Protein phosphatase 1 regulatory subunit 17 (PPP1R17), Homo sapiens

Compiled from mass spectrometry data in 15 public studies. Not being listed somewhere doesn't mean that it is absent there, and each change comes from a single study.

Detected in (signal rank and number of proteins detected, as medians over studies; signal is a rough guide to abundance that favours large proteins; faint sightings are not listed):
  iPSC-derived neurons [#1700 of 8100 (3 studies, 1200 to 5600)]
  COR-L24 cells [#2100 of 8500 (1 study)]
  induced neurons [#2100 of 5900 (3 studies, 920 to 4900)]
  stem cell-derived islets [#2000 of 4700 (1 study)]
  double-positive cells [#2500 of 5800 (1 study)]
  cortical organoids [#2300 of 4800 (1 study)]
  neurons [#2700 of 5800 (1 study)]
  neural progenitor cells [#3700 of 5700 (1 study)]

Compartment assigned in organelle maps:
  plasma membrane [iNeurons]

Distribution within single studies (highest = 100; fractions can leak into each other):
  COR-L24 cells 100

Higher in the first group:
  human hiPSC-derived Ngn2-induced neurons vs human hiPSCs; Ngn2-induced neurons (18 days) vs hiPSCs: 2.6x (n=2)
  H9 human embryonic stem cells differentiating into induced neurons by NGN2 induction; day 2 vs day 0 of neuronal differentiation: 1.4x (n=2)
  H9 human embryonic stem cells differentiating into induced neurons by NGN2 induction; day 4 vs day 0 of neuronal differentiation: 1.6x (n=2)
  H9 human embryonic stem cells differentiating into induced neurons by NGN2 induction; day 6 vs day 0 of neuronal differentiation: 4.9x (n=2)
  H9 human embryonic stem cells differentiating into induced neurons by NGN2 induction; day 8 vs day 0 of neuronal differentiation: 10x (n=2); this study has 2 more such comparisons
  human iPSC-derived NGN2-induced glial-free excitatory neurons (igNeurons) differentiated from iPSCs; 9 days of differentiation vs undifferentiated iPSCs: 8.2x (n=3)
  human iPSC-derived cells carrying doxycycline-inducible NGN2, cultured feeder-free; day 7 of neuronal induction vs undifferentiated iPSCs: quantified only in Day 7 neurons (n=3)
  human KOLF2.1J iPSCs differentiated into neurons in culture; day 3 of neuronal differentiation vs undifferentiated iPSCs: 3.5x (n=5)
  human KOLF2.1J iPSCs differentiated into neurons in culture; day 7 of neuronal differentiation vs undifferentiated iPSCs: 6.8x (n=5)
  human KOLF2.1J iPSCs differentiated into neurons in culture; day 10 of neuronal differentiation vs undifferentiated iPSCs: 4.4x (n=5)
  human KOLF2.1J iPSCs differentiated into neurons in culture; day 14 of neuronal differentiation vs undifferentiated iPSCs: 2.1x (n=5)
  human NGN3-inducible iPSC-derived neurons (NGN3m line) differentiated in culture; day 3 vs day 0 of doxycycline-induced NGN3 differentiation: quantified only in Day 3 (n=3)
  human NGN3-inducible iPSC-derived neurons (NGN3m line) differentiated in culture; day 5 vs day 0 of doxycycline-induced NGN3 differentiation: quantified only in Day 5 (n=3)
  human NGN3-inducible iPSC-derived neurons (NGN3m line) differentiated in culture; day 5 vs day 3 of doxycycline-induced NGN3 differentiation: 1.5x (n=3)
  human LUHMES cells differentiated towards neurons in culture; day 15 of differentiation vs day 0, wild type: 9.2x (n=3)

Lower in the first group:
  embryoid bodies differentiated from human hi12 iPSCs vs human hi12 induced pluripotent stem cells; embryoid bodies vs iPSCs: 2.1x (n=3)
  human iPSC-derived NGN2-induced glial-free excitatory neurons (igNeurons) differentiated from iPSCs; day 15 vs day 9 of differentiation: 14x (n=3)
  human KOLF2.1J iPSCs differentiated into neurons in culture; day 28 of neuronal differentiation vs undifferentiated iPSCs: 1.7x (n=5)
  human iPSC-derived (KOLF2.1J) neurons differentiated for 21 days; H1N1 (MOI 5, 48 h) vs mock infection: 2.5x (n=3)
  human iPSC-derived (KOLF2.1J) neurons differentiated for 21 days; HSV-1 (MOI 1, 5 days) vs mock infection: quantified only in mock 5 d (n=3)

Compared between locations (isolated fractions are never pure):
  Homo sapiens; hSYN1::dTomato+ neurons vs SOX2::EGFP+ progenitors at day 40: 1.7x higher (n=3)
  Homo sapiens; hSYN1::dTomato+ neurons vs SOX2::EGFP+ progenitors at day 60: 1.6x lower (n=3)
  Homo sapiens; hSYN1::dTomato+ neurons vs SOX2::EGFP+ progenitors at day 90: 3.3x lower (n=3)
  Homo sapiens; hSYN1::dTomato+ neurons vs SOX2::EGFP+ progenitors at day 120: 3.2x lower (n=3)